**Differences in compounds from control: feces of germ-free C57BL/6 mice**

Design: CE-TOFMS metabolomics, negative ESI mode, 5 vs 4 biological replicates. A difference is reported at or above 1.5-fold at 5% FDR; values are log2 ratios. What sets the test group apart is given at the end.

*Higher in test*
metabolite,log2_ratio
Adenine,+4.4
Adenosine,+2.1
Agmatine,+2.0
5-Hydroxyindoleacetic acid,+1.8
Urocanic acid,+1.8
Homoserine,+1.4
3-Methylguanine,+1.4
"1,3-Diaminopropane",+1.3
Spermidine,+1.3
Thiamine monophosphate,+1.1
Ala-Ala,+1.0
S-Adenosylhomocysteine,+1.0
Pyridoxamine,+1.0
alpha-Methylserine,+0.9
Cystathionine,+0.9
Indole-3-acetaldehyde,+0.8

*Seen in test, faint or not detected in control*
metabolite,replicates_detected
O-Acetylserine,5/5
"3-Amino-1,2-propanediol",5/5

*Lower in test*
compound,log2_ratio
Cystine,-7.1
Threonine,-5.1
Deoxyguanosine,-4.6
Asparagine,-4.5
Deoxycytidine,-4.2
Ectoine,-4.1
Guanosine,-3.8
Thiamine,-3.8
Cytidine,-3.6
Glutamine,-3.5
Trigonelline,-3.5
Guanidoacetic acid,-3.2
Histamine,-3.0
Glucosamine,-2.9
Isoleucine,-2.7
Imidazoleacetic acid,-2.7
1-Methylhistamine,-2.6
Serine,-2.6
Leucine,-2.4
Valine,-2.3
N-Acetylvaline,-2.1
Cyclohexylamine,-2.0
Carnosine,-2.0
Ophthalmic acid,-1.9
Xanthosine,-1.9
Histidine,-1.9
N-Acetylglucosamine,-1.8
Hypoxanthine,-1.8
Arginine,-1.8
Lysine,-1.7
3-Methylhistidine,-1.6
Citrulline,-1.6
Methionine sulfoxide,-1.6
Creatine,-1.6
Thymine,-1.6
Glycine,-1.6
Tyrosine,-1.5
Inosine,-1.4
Creatinine,-1.4
1-Aminocyclopropanecarboxylic acid,-1.4
Pipecolic acid,-1.3
Saccharopine,-1.3
Guanidinosuccinic acid,-1.3
Gly-Leu,-1.2
4-Guanidinobutanoic acid,-1.2
Phenylalanine,-1.2
3-Aminoisobutyric acid,-1.2
GABA,-1.2
Carnitine,-1.2
gamma-Butyrobetaine,-1.1
5-Aminolevulinic acid,-1.1
beta-Alanine,-1.1
Guanine,-1.0
Methionine,-1.0
"N6,N6,N6-Trimethyllysine",-1.0
1-Methyladenosine,-1.0
Tryptophan,-0.9
Uridine,-0.8
Betaine,-0.8
Norepinephrine,-0.8
Tyramine,-0.8
Alanine,-0.7
Thymidine,-0.7

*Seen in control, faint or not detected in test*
name,replicates_detected
2'-Deoxyinosine,4/4

The two groups: Bacteroides acidifaciens colonization vs germ-free. Feces of adult germ-free C57BL/6 mice colonized by gavage with Bacteroides acidifaciens were compared with feces of uncolonized germ-free mice. Metabolites were measured by capillary electrophoresis time-of-flight mass spectrometry. Germ-free feces keep nutrients that resident bacteria would otherwise take up.

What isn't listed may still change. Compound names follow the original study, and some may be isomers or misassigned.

Cystine, threonine, asparagine, glutamine and nucleosides such as deoxyguanosine and deoxycytidine fall sharply, consistent with bacterial uptake of luminal nutrients. Mice colonized with E. coli show largely the same shifts, so much of this change reflects colonization in general rather than this species in particular. Adenine rises the most.